## S100A6 Protein S100-A6 in Gallus gallus

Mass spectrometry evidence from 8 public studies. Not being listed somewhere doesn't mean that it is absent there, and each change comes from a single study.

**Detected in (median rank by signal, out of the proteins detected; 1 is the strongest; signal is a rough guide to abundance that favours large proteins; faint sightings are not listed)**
- egg tooth  rank 77 of 1400 (1 study)
- upper beak epithelium  rank 90 of 1500 (1 study)
- embryonic fibroblasts  rank 280 of 2300 (1 study)
- DF-1 cells (Gallus gallus with Infectious bursal disease virus)  rank 840 of 2900 (1 study)
- breast muscle  rank 460 of 840 (2 studies, 270 to 640)
- blood plasma  rank 410 of 660 (1 study)
- DF-1 cells  rank 1000 of 2800 (1 study)
- bursa of Fabricius (Gallus gallus with Reticuloendotheliosis virus)  rank 2200 of 5600 (1 study)

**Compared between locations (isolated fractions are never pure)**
- Gallus gallus embryo cells | migrasomes (collagen) vs cell body | 3.1× lower (n=3)
- Gallus gallus embryo cells | migrasomes (trypsin) vs cell body | 3.9× lower (n=2)